Lipids in serum of sham-operated mice (negative-mode lipidomics)

These mice were the controls in a cecal ligation and puncture model of sepsis. They had the same abdominal surgery without ligating or puncturing the cecum, then received fluid resuscitation with saline and the antibiotic imipenem/cilastatin. They were given drinking water alone by gavage in place of serine, and serum was taken a day after surgery. Lipids were measured by reversed-phase LC-MS in negative ion mode, which favours anionic classes such as phosphatidylinositols, phosphatidylethanolamines and free fatty acids.

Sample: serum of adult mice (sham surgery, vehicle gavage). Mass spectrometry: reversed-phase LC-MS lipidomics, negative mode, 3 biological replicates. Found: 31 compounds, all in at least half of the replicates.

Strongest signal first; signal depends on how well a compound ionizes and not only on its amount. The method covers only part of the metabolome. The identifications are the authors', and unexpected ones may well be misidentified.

- PI 18:0_20:4
- PE 18:0_20:5
- PI 16:0_20:4
- PE O-16:1_22:6
- PE O-18:1_22:6
- PI 18:0_18:2
- LPE 16:0
- PE O-16:1_20:4
- PI 16:0_18:2
- PI 18:1_20:4
- ST 27:1;O;S
- PI 18:0_20:3
- PE 18:1/22:6
- PE 18:1_18:2
- PI 18:1_18:2
- LPI 20:4
- PI 37:4
- PI 38:6
- PE O-38:1
- PI 39:4
- 14-HDHA
- FA 20:6
- PE O-18:0/22:4
- FA 20:4
- PE O-20:0_22:5
- Bicyclo prostaglandin E2
- LPI 18:0
- PE O-20:0_22:4
- FA 18:2
- 13-HODE
- Deoxycholic acid

Phosphatidylinositols and phosphatidylethanolamines carrying arachidonate (20:4), eicosapentaenoate (20:5) or docosahexaenoate (22:6) lead the list, with PI 18:0_20:4 well ahead of everything else.